Proteome of cultured granulosa cells from Large White and Meishan pig ovarian follicles (rows 1–449 of 3149)

Granulosa cells were collected from medium-sized ovarian follicles (4–6 mm) of sexually mature gilts in the mid-luteal phase and grown in primary culture. The gilts came from two breeds: the lean Large White and the fat Chinese Meishan. Some cultures were exposed to omentin-1, an adipokine linked to energy metabolism and insulin sensitivity, and this page pools cells from both breeds with and without it. In the follicle, granulosa cells surround the oocyte and convert androgens into oestrogens.

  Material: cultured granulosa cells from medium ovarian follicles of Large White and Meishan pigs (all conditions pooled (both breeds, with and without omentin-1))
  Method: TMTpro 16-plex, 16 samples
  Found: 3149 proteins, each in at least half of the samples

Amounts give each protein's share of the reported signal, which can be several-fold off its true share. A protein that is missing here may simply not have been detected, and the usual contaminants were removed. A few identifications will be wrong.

Myosin-9 (MYH9): 1.4%; Actin, cytoplasmic 1 (ACTB): 0.71%; Filamin A (FLNA): 0.69%; Talin 1 (TLN1): 0.62%; Fibronectin (FN1): 0.52%; ATP synthase subunit beta (ATP5F1B): 0.52%; Heat shock protein HSP 90-alpha (HSP90AA1): 0.5%; Histone H4 (P62802): 0.43%; 78 kDa glucose-regulated protein (HSPA5): 0.41%; Aldo-keto reductase (AKR1C8): 0.4%; Vinculin (VCL): 0.4%; ATP synthase F(1) complex subunit alpha, mitochondrial (ATP5F1A): 0.39%; Tubulin alpha-1B chain (TUBA1B): 0.38%; RNA helicase (DHX9): 0.37%; Tubulin beta chain (TUBB): 0.37%; Vimentin (VIM): 0.35%; Stress-70 protein, mitochondrial (HSPA9): 0.35%; Heat shock protein family A (Hsp70) member 8 (HSPA8): 0.34%; Glyceraldehyde-3-phosphate dehydrogenase (GAPDH): 0.34%; Endoplasmin (HSP90B1): 0.33%; NADPH--cytochrome P450 reductase (POR): 0.33%; Pre-mRNA processing factor 8 (PRPF8): 0.33%; Calreticulin (CALR): 0.33%; Dolichyl-diphosphooligosaccharide--protein glycosyltransferase subunit 1 (RPN1): 0.33%; Histone H2B (H1-2): 0.32%; Dynein cytoplasmic 1 heavy chain 1 (DYNC1H1): 0.32%.
Cytoskeleton associated protein 4 (CKAP4): 0.31%; Non-selective voltage-gated ion channel VDAC1 (VDAC1): 0.31%; Pyruvate kinase (PKM): 0.31%; Aconitate hydratase, mitochondrial (ACO2): 0.31%; Eukaryotic translation elongation factor 1 alpha 1 (EEF1A1): 0.31%; Clathrin heavy chain (CLTC): 0.29%; NADPH:adrenodoxin oxidoreductase, mitochondrial (FDXR): 0.28%; ATP-dependent RNA helicase (EIF4A1): 0.28%; Filamin B (FLNB): 0.28%; Plectin (PLEC): 0.27%; Serpin H1 (SERPINH1): 0.27%; Trifunctional enzyme subunit alpha, mitochondrial (HADHA): 0.27%; Heterogeneous nuclear ribonucleoprotein U (HNRNPU): 0.26%; MYB binding protein 1a (MYBBP1A): 0.26%; Hypoxia up-regulated protein 1 (HYOU1): 0.25%; 60 kDa heat shock protein, mitochondrial (HSPD1): 0.24%; Sad1 and UNC84 domain containing 2 (SUN2): 0.24%; USO1 vesicle transport factor (USO1): 0.24%; Actin, aortic smooth muscle (ACTA2): 0.24%; Annexin (ANXA6): 0.23%; Nuclear mitotic apparatus protein 1 (NUMA1): 0.23%; Elongation factor Tu (TUFM): 0.23%; Isocitrate dehydrogenase [NADP], mitochondrial (IDH2): 0.23%; Sodium/potassium-transporting ATPase subunit alpha-1 (ATP1A1): 0.22%; Tetratricopeptide repeat domain 7A (TTC7A): 0.22%; DNA topoisomerase 2 (TOP2B): 0.22%.
Annexin A2 (ANXA2): 0.22%; Protein disulfide-isomerase (PDIA3): 0.22%; Leucine rich pentatricopeptide repeat containing (LRPPRC): 0.22%; Calnexin (CANX): 0.21%; Sarcoplasmic/endoplasmic reticulum calcium ATPase 2 (ATP2A2): 0.21%; Malate dehydrogenase, mitochondrial (MDH2): 0.21%; Nucleoporin 210 (NUP210): 0.21%; Aldehyde dehydrogenase, mitochondrial (ALDH2): 0.21%; Prelamin-A/C (LMNA): 0.21%; Alpha-enolase (ENO1): 0.21%; U5 small nuclear ribonucleoprotein 200 kDa helicase (SNRNP200): 0.21%; Adipocyte plasma membrane-associated protein (APMAP): 0.2%; Aldehyde dehydrogenase family 3 member A2 (ALDH3A2): 0.2%; Alpha-actinin-1 (ACTN1): 0.2%; Protein disulfide-isomerase (P4HB): 0.2%; Pyruvate dehydrogenase E1 component subunit beta (PDHB): 0.2%; Heteroous nuclear ribonucleoprotein M (HNRNPM): 0.19%; B-cell receptor-associated protein (BCAP31): 0.19%; Myoferlin (MYOF): 0.19%; Sarcolemma associated protein (SLMAP): 0.19%; Enoyl-CoA hydratase, mitochondrial (ECHS1): 0.19%; Adenosylhomocysteinase (AHCY): 0.18%; Hydroxysteroid 17-beta dehydrogenase 4 (HSD17B4): 0.18%; Non-POU domain containing octamer binding (NONO): 0.18%; Desmoplakin (DSP): 0.18%; Eukaryotic translation elongation factor 2 (EEF2): 0.17%.
Phosphoglycerate kinase 1 (PGK1): 0.17%; Tripartite motif containing 28 (TRIM28): 0.17%; 14-3-3 protein epsilon (YWHAE): 0.17%; 116 kDa U5 small nuclear ribonucleoprotein component (EFTUD2): 0.17%; Tropomyosin alpha-4 chain (TPM4): 0.17%; DNA replication licensing factor MCM7 (MCM7): 0.17%; Annexin (ANXA5): 0.16%; Non-selective voltage-gated ion channel VDAC2 (VDAC2): 0.16%; Heterogeneous nuclear ribonucleoprotein R (HNRNPR): 0.16%; 2,4-dienoyl-CoA reductase 1 (DECR1): 0.16%; Heat shock 70 kDa protein 4 (HSPA4): 0.16%; Matrin 3 (MATR3): 0.16%; Heparan sulfate proteoglycan 2 (HSPG2): 0.16%; Integrin beta-1 (ITGB1): 0.16%; Nucleolin (NCL): 0.16%; Lon protease homolog, mitochondrial (LONP1): 0.16%; Lupus La protein (SSB): 0.16%; proton-translocating NAD(P)(+) transhydrogenase (NNT): 0.16%; IQ motif containing GTPase activating protein 1 (IQGAP1): 0.16%; Calumenin (CALU): 0.16%; Short/branched chain specific acyl-CoA dehydrogenase, mitochondrial (ACADSB): 0.15%; Succinate dehydrogenase [ubiquinone] flavoprotein subunit, mitochondrial (SDHA): 0.15%; Dolichyl-diphosphooligosaccharide--protein glycosyltransferase subunit 2 (RPN2): 0.15%; Collagen type XII alpha 1 chain (COL12A1): 0.15%; DNA helicase (CHD4): 0.15%; TNF receptor associated protein 1 (TRAP1): 0.15%.
Heterogeneous nuclear ribonucleoproteins A2/B1 (HNRNPA2B1): 0.15%; Dolichyl-diphosphooligosaccharide--protein glycosyltransferase 48 kDa subunit (DDOST): 0.15%; Contactin-1 (CNTN1): 0.15%; Aspartate beta-hydroxylase (ASPH): 0.15%; Collagen alpha-1(I) chain preproprotein (COL1A1): 0.14%; Heat shock protein beta-1 (HSPB1): 0.14%; Lamin B1 (LMNB1): 0.14%; Protein disulfide-isomerase (PDIA4): 0.14%; Probable ATP-dependent RNA helicase DDX5 (DDX5): 0.14%; General transcription factor II-I isoform 1 (GTF2I): 0.14%; ATP synthase subunit d, mitochondrial (ATP5PD): 0.14%; Cytochrome b-c1 complex subunit 2, mitochondrial (UQCRC2): 0.14%; RAN binding protein 2 (RANBP2): 0.14%; Heat shock protein HSP 90-beta (HSP90AB1): 0.14%; Integrin subunit alpha 6 (ITGA6): 0.13%; Poly(rC) binding protein 1 (PCBP1): 0.13%; Heterogeneous nuclear ribonucleoprotein C (HNRNPC): 0.13%; Prohibitin (PHB2): 0.13%; NADH-cytochrome b5 reductase 3 (CYB5R3): 0.13%; Moesin (MSN): 0.13%; methylmalonate-semialdehyde dehydrogenase (CoA acylating) (ALDH6A1): 0.13%; Heat shock 70 kDa protein 1B (HSPA1B/HSPA1A): 0.13%; Succinate--CoA ligase [GDP-forming] subunit beta, mitochondrial (SUCLG2): 0.13%; Neutral alpha-glucosidase AB (GANAB): 0.13%; Small ribosomal subunit protein uS3 (RPS3): 0.13%; Neural cell adhesion molecule 1 (NCAM1): 0.13%.
alanine transaminase (GPT2): 0.13%; SWI/SNF related, matrix associated, actin dependent regulator of chromatin, subfamily a, member 5 (SMARCA5): 0.13%; Heterogeneous nuclear ribonucleoprotein K (HNRNPK): 0.13%; Hydroxysteroid 17-beta dehydrogenase 10 (HSD17B10): 0.13%; DNA mismatch repair protein (MSH6): 0.13%; Collagen type VI alpha 1 chain (COL6A1): 0.12%; Trifunctional enzyme subunit beta, mitochondrial (HADHB): 0.12%; Insulin like growth factor 2 receptor (IGF2R): 0.12%; Transmembrane protein 43 (TMEM43): 0.12%; Solute carrier family 25 member 3 (SLC25A3): 0.12%; E1 ubiquitin-activating enzyme (UBA1): 0.12%; Ubiquitin-ribosomal protein eL40 fusion protein (UBA52/UBC): 0.12%; Protein kinase cAMP-dependent type II regulatory subunit beta (PRKAR2B): 0.12%; RNA helicase (DHX15): 0.12%; Estradiol 17-beta-dehydrogenase (HSD17B1): 0.12%; Cofilin-1 (CFL1): 0.12%; Spectrin alpha, non-erythrocytic 1 (SPTAN1): 0.12%; Erlin (ERLIN2): 0.12%; Nucleoporin 205 (NUP205): 0.12%; Pre-mRNA-processing factor 6 (PRPF6): 0.12%; Nucleoporin 155 (NUP155): 0.12%; Myosin IB (MYO1B): 0.12%; Lectin, mannose binding 2 (LMAN2): 0.12%; L-lactate dehydrogenase B chain (LDHB): 0.12%; ADP/ATP translocase 3 (SLC25A6): 0.12%; Very long-chain specific acyl-CoA dehydrogenase, mitochondrial (ACADVL): 0.12%.
Nuclear pore complex protein Nup93 (NUP93): 0.12%; Polyadenylate-binding protein (PABPC1): 0.12%; Collagen type VI alpha 3 chain (COL6A3): 0.12%; Catalase (CAT): 0.11%; Mitochondrial import receptor subunit TOM40 homolog (TOMM40): 0.11%; Membrane-associated progesterone receptor component 1 (PGRMC1): 0.11%; DNA replication licensing factor MCM3 (MCM3): 0.11%; Non-selective voltage-gated ion channel VDAC3 (VDAC3): 0.11%; Heteroous nuclear ribonucleoprotein H1 (HNRNPH1): 0.11%; Plastin-3 (PLS3): 0.11%; Fructose-bisphosphate aldolase (ALDOA): 0.11%; Thrombospondin 4 (THBS4): 0.11%; ADP-ribosylation factor 1 (ARF1): 0.11%; peptidylprolyl isomerase (FKBP9): 0.11%; RAD50 double strand break repair protein (RAD50): 0.11%; Core histone macro-H2A (MACROH2A1): 0.11%; Interleukin 1 receptor accessory protein (IL1RAP): 0.11%; ATP synthase subunit gamma (ATP5F1C): 0.11%; Transforming growth factor-beta-induced protein ig-h3 (TGFBI): 0.11%; Cell division cycle 2 (CDK1): 0.11%; Splicing factor proline and glutamine rich (SFPQ): 0.1%; RRM domain-containing protein (HNRNPA3): 0.1%; Coatomer subunit beta (COPB1): 0.1%; Prohibitin (PHB1): 0.1%; GOLD domain-containing protein (TMED2): 0.1%; T-complex protein 1 subunit gamma (CCT3): 0.1%.
T-complex protein 1 subunit theta (CCT8): 0.1%; RNA helicase (DDX3X): 0.1%; Collagen type V alpha 1 chain (COL5A1): 0.1%; Serpin family E member 2 (SERPINE2): 0.1%; High mobility group protein B1 (HMGB1): 0.1%; ST13 Hsp70 interacting protein (ST13): 0.1%; Coatomer subunit alpha (COPA): 0.1%; Heterogeneous nuclear ribonucleoprotein L (HNRNPL): 0.1%; Transitional endoplasmic reticulum ATPase (VCP): 0.1%; PDS5 cohesin associated factor B (PDS5B): 0.1%; RNA-splicing ligase RtcB homolog (RTCB): 0.1%; Galectin-1 (LGALS1): 0.1%; Alpha-mannosidase (MAN2A1): 0.1%; Fatty acid synthase (FASN): 0.1%; Electron transfer flavoprotein subunit alpha (ETFA): 0.1%; Protein disulfide-isomerase A6 (PDIA6): 0.098%; RNA helicase (DDX17): 0.098%; hexokinase (HK1): 0.098%; Heterogeneous nuclear ribonucleoprotein F (HNRNPF): 0.098%; Heteroous nuclear ribonucleoprotein U like 2 (HNRNPUL2): 0.098%; Rab GDP dissociation inhibitor (GDI2): 0.097%; Isocitrate dehydrogenase [NAD] subunit alpha, mitochondrial (IDH3A): 0.097%; Programmed cell death protein 4 (PDCD4): 0.097%; Nucleophosmin (NPM1): 0.097%; 14-3-3 protein zeta/delta (YWHAZ): 0.096%; Lysosome membrane protein 2 (SCARB2): 0.096%.
Collagen alpha-2(I) chain (COL1A2): 0.096%; Midasin (MDN1): 0.096%; Myosin light chain 12A (MYL12A): 0.095%; Interleukin enhancer-binding factor 2 (ILF2): 0.095%; Alpha-1,4 glucan phosphorylase (PYGL): 0.095%; Small ribosomal subunit protein uS5 (RPS2): 0.094%; Interleukin enhancer binding factor 3 (ILF3): 0.094%; Inositol 1,4,5-trisphosphate receptor (ITPR2): 0.093%; Short-chain specific acyl-CoA dehydrogenase, mitochondrial (ACADS): 0.093%; Integrin subunit alpha V (ITGAV): 0.093%; Golgi apparatus protein 1 (GLG1): 0.093%; High mobility group protein B2 (HMGB2): 0.092%; Importin subunit beta-1 (KPNB1): 0.092%; Junction plakoglobin (Jup): 0.092%; Aromatase 3 (CYP19A3/CYP19A2): 0.092%; Eukaryotic translation initiation factor 5A-1 (EIF5A): 0.091%; Elongation factor 1-beta (EEF1B): 0.091%; isoleucine--tRNA ligase (IARS2): 0.091%; Hydroxyacyl-coenzyme A dehydrogenase, mitochondrial (HADH): 0.09%; Plexin B2 (PLXNB2): 0.09%; Heterogeneous nuclear ribonucleoprotein A1 (HNRNPA1): 0.09%; Transgelin (TAGLN): 0.09%; Protein-glutamine gamma-glutamyltransferase 2 (TGM2): 0.09%; Endoplasmic reticulum-Golgi intermediate compartment protein (ERGIC1): 0.09%; Peptidyl-prolyl cis-trans isomerase (PPIB): 0.089%; Amyloid-beta precursor protein (APP): 0.088%.
T-complex protein 1 subunit beta (CCT2): 0.088%; von Willebrand factor A domain containing 8 (VWA8): 0.088%; Lysosomal acid glucosylceramidase (GBA1): 0.087%; Transmembrane emp24 domain-containing protein 10 (TMED10): 0.087%; Vesicle-trafficking protein SEC22b (SEC22B): 0.087%; Polybromo 1 (PBRM1): 0.087%; Electron transfer flavoprotein subunit beta (ETFB): 0.087%; Caldesmon 1 (CALD1): 0.086%; Lamin B2 (LMNB2): 0.086%; Spectrin beta chain (SPTBN1): 0.086%; Oligoribonuclease, mitochondrial (REXO2): 0.086%; Splicing factor 3b subunit 1 (SF3B1): 0.086%; small monomeric GTPase (RAP1B): 0.086%; Nucleoporin 160 (NUP160): 0.085%; Nucleoporin 133 (NUP133): 0.085%; Dolichyl-diphosphooligosaccharide--protein glycosyltransferase subunit STT3A (STT3A): 0.084%; Nuclear pore complex protein (NUP107): 0.084%; Annexin A1 (ANXA1): 0.084%; Annexin (ANXA11): 0.083%; Structural maintenance of chromosomes protein (SMC3): 0.083%; Poly(U)-binding-splicing factor PUF60 (PUF60): 0.083%; Electron transfer flavoprotein-ubiquinone oxidoreductase, mitochondrial (ETFDH): 0.083%; Tubulin beta 4B class IVb (TUBB4B): 0.083%; Serine hydroxymethyltransferase (SHMT2): 0.082%; Barrier-to-autointegration factor (BANF1): 0.082%; 26S proteasome regulatory subunit 6B (PSMC4): 0.082%.
Very-long-chain 3-oxoacyl-CoA reductase (HSD17B12): 0.082%; Stomatin like 2 (STOML2): 0.081%; NADH-ubiquinone oxidoreductase 75 kDa subunit, mitochondrial (NDUFS1): 0.081%; Transgelin (TAGLN2): 0.081%; Pyruvate carboxylase (PC): 0.081%; Succinate-semialdehyde dehydrogenase (ALDH5A1): 0.081%; RNA binding motif protein 14 (RBM14): 0.081%; Alpha-actinin-4 (ACTN4): 0.08%; Reticulocalbin-1 (RCN1): 0.08%; Mannosyl-oligosaccharide glucosidase (MOGS): 0.08%; Large ribosomal subunit protein uL3 (RPL3): 0.08%; ER membrane protein complex subunit 1 (EMC1): 0.079%; Poly [ADP-ribose] polymerase (PARP1): 0.079%; Acyl-CoA dehydrogenase family member 9 (ACAD9): 0.079%; Protein FAM3C (FAM3C): 0.079%; SPARC like 1 (SPARCL1): 0.078%; T-complex protein 1 subunit eta (CCT7): 0.078%; Solute carrier family 25 member 24 (SLC25A24): 0.078%; Cytochrome c oxidase subunit 5A, mitochondrial (COX5A): 0.078%; Malectin (MLEC): 0.078%; WD repeat domain 1 (WDR1): 0.078%; Multifunctional fusion protein (ALDH4A1): 0.078%; Structural maintenance of chromosomes protein (SMC1A): 0.078%; Ectonucleoside triphosphate diphosphohydrolase 1 (ENTPD1): 0.077%; Dihydropyrimidinase-related protein 2 (DPYSL2): 0.077%; Dihydrolipoyl dehydrogenase (DLD): 0.077%.
Lectin, mannose binding 1 (LMAN1): 0.077%; Isocitrate dehydrogenase (IDH1): 0.077%; Large ribosomal subunit protein uL14 (RPL23): 0.077%; Calcium voltage-gated channel auxiliary subunit alpha2delta 1 (CACNA2D1): 0.076%; IQ motif containing GTPase activating protein 2 (IQGAP2): 0.076%; Pyruvate dehydrogenase E1 component subunit alpha, somatic form, mitochondrial (PDHA1): 0.076%; Pantetheinase (VNN1): 0.076%; Ras-related protein Rab-1A (RAB1A): 0.076%; ATP-citrate synthase (ACLY): 0.076%; Citrate synthase, mitochondrial (CS): 0.076%; Peroxisomal bifunctional enzyme (EHHADH): 0.076%; Laminin subunit gamma 1 (LAMC1): 0.076%; DNA topoisomerase 2-alpha (TOP2A): 0.076%; Transmembrane emp24 domain-containing protein 9 (TMED9): 0.076%; GCN1 activator of EIF2AK4 (GCN1): 0.075%; Serpin domain-containing protein (LOC396685): 0.075%; CD109 antigen isoform 1 preproprotein (CD109): 0.075%; Acetyl-CoA acetyltransferase, mitochondrial (ACAT1): 0.075%; 26S protease regulatory subunit 4 (PSMC1): 0.075%; Nucleosome assembly protein 1 like 1 (NAP1L1): 0.075%; 6-phosphogluconate dehydrogenase, decarboxylating (PGD): 0.074%; Cytochrome b5 type B (CYB5B): 0.074%; Succinate dehydrogenase [ubiquinone] iron-sulfur subunit, mitochondrial (SDHB): 0.074%; NADH dehydrogenase [ubiquinone] iron-sulfur protein 3, mitochondrial (NDUFS3): 0.073%; Fumarate hydratase, mitochondrial (FH): 0.073%; Nodal modulator 1 (LOC100626015): 0.073%.
L-lactate dehydrogenase A chain (LDHA): 0.073%; NADH dehydrogenase [ubiquinone] iron-sulfur protein 2, mitochondrial (NDUFS2): 0.073%; Cytochrome b-c1 complex subunit 7 (UQCRB): 0.073%; Phosphatidylethanolamine-binding protein 1 (PEBP1): 0.073%; Fibronectin type III domain containing 3B (FNDC3B): 0.073%; Cytochrome c oxidase subunit 2 (MT-CO2): 0.073%; Atlastin GTPase 3 (ATL3): 0.072%; Importin 5 (IPO5): 0.072%; Glutamine amidotransferase class 1 domain containing 3 (GATD3): 0.072%; Cartilage intermediate layer protein 2 (CILP2): 0.072%; 2-oxoglutarate dehydrogenase complex component E1 (OGDH): 0.072%; ATP synthase peripheral stalk subunit OSCP, mitochondrial (ATP5PO): 0.072%; 26S proteasome non-ATPase regulatory subunit 11 (PSMD11): 0.072%; MICOS complex subunit MIC60 (IMMT): 0.071%; Histone deacetylase 2 (HDAC2): 0.071%; Delta-1-pyrroline-5-carboxylate synthase (ALDH18A1): 0.071%; Exportin 5 (XPO5): 0.071%; Succinate--CoA ligase [ADP-forming] subunit beta, mitochondrial (SUCLA2): 0.071%; SEC63 homolog, protein translocation regulator (SEC63): 0.07%; 26S proteasome regulatory subunit 7 (PSMC2): 0.07%; Ubiquinol-cytochrome c reductase core protein 1 (UQCRC1): 0.07%; UPF1 RNA helicase and ATPase (UPF1): 0.07%; T-complex protein 1 subunit alpha (TCP1): 0.07%; Spliceosome RNA helicase DDX39B (DDX39B): 0.07%; Tropomyosin beta chain (TPM2): 0.07%; Ubiquitin carboxyl-terminal hydrolase 48 (USP48): 0.069%.
Cytochrome c oxidase subunit 4 isoform 1, mitochondrial (COX4I1): 0.069%; Utrophin (UTRN): 0.069%; Staphylococcal nuclease domain-containing protein (SND1): 0.069%; Prolyl 4-hydroxylase subunit alpha-1 (P4HA1): 0.069%; DEK proto-onco (DEK): 0.068%; RNA-binding protein 4B (RBM4B): 0.068%; Peroxiredoxin-1 (PRDX1): 0.068%; Heat shock 70 kDa protein 13 (HSPA13): 0.068%; T-complex protein 1 subunit zeta (CCT6A): 0.068%; Mitochondrial 2-oxoglutarate/malate carrier protein (SLC25A11): 0.068%; Peptidyl-prolyl cis-trans isomerase A (PPIA): 0.067%; Splicing factor 3B subunit 3 (SF3B3): 0.067%; Protein transport protein Sec61 subunit alpha isoform 1 (SEC61A1): 0.067%; Structural maintenance of chromosomes protein (SMC2): 0.067%; Glutamate dehydrogenase 1, mitochondrial (GLUD1): 0.067%; 26S proteasome regulatory subunit 8 (PSMC5): 0.067%; procollagen galactosyltransferase (COLGALT1): 0.067%; Myosin motor domain-containing protein (F1SSA6): 0.067%; Coactosin like F-actin binding protein 1 (COTL1): 0.066%; Fibroblast growth factor receptor (FGFR1): 0.066%; Palladin isoform X4 (PALLD): 0.066%; Aspartate aminotransferase, mitochondrial (GOT2): 0.066%; Cell cycle and apoptosis regulator 2 (CCAR2): 0.066%; Serpin domain-containing protein (LOC100153899): 0.066%; DNA replication licensing factor MCM4 (MCM4): 0.066%; AP complex subunit beta (AP2B1): 0.066%.
Ribosome binding protein 1 (RRBP1): 0.065%; Ras-related protein Rab-18 (RAB18): 0.065%; Basigin (BSG): 0.065%; ATP-dependent RNA helicase (DDX1): 0.065%; HECT-type E3 ubiquitin transferase (HUWE1): 0.065%; Small ribosomal subunit protein eS1 (RPS3A): 0.065%; Signal peptidase complex subunit 2 (SPCS2): 0.065%; ATPase family AAA domain containing 3A (ATAD3A): 0.065%; Prenylcysteine oxidase 1 (PCYOX1): 0.065%; 26S proteasome non-ATPase regulatory subunit 12 (PSMD12): 0.065%; Protein SET (SET): 0.065%; DNA mismatch repair protein (MSH2): 0.065%; Large ribosomal subunit protein eL14 (RPL14): 0.064%; Inhibitor of carbonic anhydrase (INHCA): 0.064%; Iron-binding zinc finger CDGSH type domain-containing protein (CISD1): 0.064%; NADH dehydrogenase [ubiquinone] flavoprotein 1, mitochondrial (NDUFV1): 0.064%; SWI/SNF related, matrix associated, actin dependent regulator of chromatin, subfamily a, member 4 (SMARCA4): 0.064%; SURP and G-patch domain containing 2 (SUGP2): 0.064%; Triosephosphate isomerase (TPI1): 0.064%; Endoplasmic reticulum metallopeptidase 1 (ERMP1): 0.064%; Succinate--CoA ligase [ADP/GDP-forming] subunit alpha, mitochondrial (SUCLG1): 0.064%; Small ribosomal subunit protein uS4 (RPS9): 0.064%; Ornithine aminotransferase (OAT): 0.063%; Stress-induced-phosphoprotein 1 (STIP1): 0.063%; Iron-sulfur clusters transporter ABCB7, mitochondrial (ABCB7): 0.063%; carnitine O-palmitoyltransferase (CPT1A): 0.063%.
Signal transducing adaptor molecule 2 (STAM2): 0.063%; Arginine--tRNA ligase, cytoplasmic (RARS1): 0.063%; Phosphoglycerate mutase (PGAM1): 0.063%; dolichyl-diphosphooligosaccharide--protein glycotransferase (STT3B): 0.063%; isoleucine--tRNA ligase (IARS1): 0.063%; Small ribosomal subunit protein RACK1 (RACK1): 0.063%; NOP58 ribonucleoprotein (NOP58): 0.063%; Adenylyl cyclase-associated protein (CAP1): 0.062%; DNA replication licensing factor MCM5 (MCM5): 0.062%; Tropomyosin 1 (TPM1): 0.062%; Polypyrimidine tract-binding protein 1 (PTBP1): 0.062%; Collagen alpha-1(II) chain (COL2A1): 0.062%; UDP-glucose 6-dehydrogenase (UGDH): 0.062%; Tenascin (TNC): 0.062%; Proteasome 26S subunit, ATPase 6 (PSMC6): 0.062%; Torsin-1A-interacting protein 1 (TOR1AIP1): 0.062%; Thioredoxin related transmembrane protein 1 (TMX1): 0.062%; Phosphatidylserine lipase ABHD16A (ABHD16A): 0.062%; Exportin 1 (XPO1): 0.062%; RuvB-like helicase (RUVBL2): 0.062%; Programmed cell death 6 interacting protein (PDCD6IP): 0.061%; Cadherin-6 (CDH6): 0.061%; Calponin (CNN3): 0.061%; Branched-chain-amino-acid aminotransferase (BCAT2): 0.061%; Uncharacterized protein (LOC110255331): 0.061%; Mitochondrial import inner membrane translocase subunit TIM44 (TIMM44): 0.061%.
Prostaglandin E synthase 3 (PTGES3): 0.061%; Large ribosomal subunit protein uL10 (RPLP0): 0.061%; All-trans-retinol 13,14-reductase (RETSAT): 0.061%; Golgi membrane protein 1 (GOLM1): 0.061%; EGF containing fibulin extracellular matrix protein 1 (EFEMP1): 0.06%; Amine oxidase [flavin-containing] B (MAOB): 0.06%; Nucleoprotein TPR (TPR): 0.06%; Fascin (FSCN1): 0.059%; Myosin light polypeptide 6 (MYL6): 0.059%; Pre-mRNA-processing factor 19 (PRPF19): 0.059%; Histone H2B (H1-3): 0.059%; Acetyltransferase component of pyruvate dehydrogenase complex (DLAT): 0.059%; Aspartate--tRNA ligase, cytoplasmic (DARS1): 0.059%; SAMM50 sorting and assembly machinery component (SAMM50): 0.058%; Mitochondrial-processing peptidase subunit beta (PMPCB): 0.058%; polyribonucleotide nucleotidyltransferase (PNPT1): 0.058%; Obscurin like cytoskeletal adaptor 1 (OBSL1): 0.058%; Histone H2A (H2AC12): 0.058%; Large ribosomal subunit protein uL4 (RPL4): 0.058%; Bromodomain adjacent to zinc finger domain 1B (BAZ1B): 0.058%; Mitochondrial proton/calcium exchanger protein (LETM1): 0.058%; peptidylprolyl isomerase (FKBP5): 0.058%; Methylcrotonyl-CoA carboxylase subunit 1 (MCCC1): 0.058%; Metastasis associated 1 family member 2 (MTA2): 0.057%; Transmembrane 9 superfamily member (TM9SF2): 0.057%; AFG3 like matrix AAA peptidase subunit 2 (AFG3L2): 0.057%.
Glucose-6-phosphate 1-dehydrogenase (G6PD): 0.057%; LEM domain nuclear envelope protein 2 (LEMD2): 0.057%; Hydroxysteroid dehydrogenase-like protein 2 (HSDL2): 0.057%; Glutamate carboxypeptidase 2 (FOLH1): 0.056%; Heterogeneous nuclear ribonucleoprotein D0 isoform a (HNRNPD): 0.056%; Apolipoprotein D (APOD): 0.056%; Nucleolar protein 56 (NOP56): 0.056%.

Cytoskeletal and adhesion proteins such as myosin-9, filamin A, talin, vinculin and fibronectin rank highest, as is typical of cells spread on a culture surface. Steroidogenic enzymes stand out as well: NADPH–cytochrome P450 reductase, adrenodoxin reductase (FDXR) and an aldo-keto reductase all rank high, consistent with cells that make steroid hormones. Smooth muscle actin is also prominent, which is common in cultured follicle cells and may partly reflect theca or stromal cells. The 16 samples come from only 8 gilts (4 per breed), each giving both an untreated and an omentin-1-treated culture.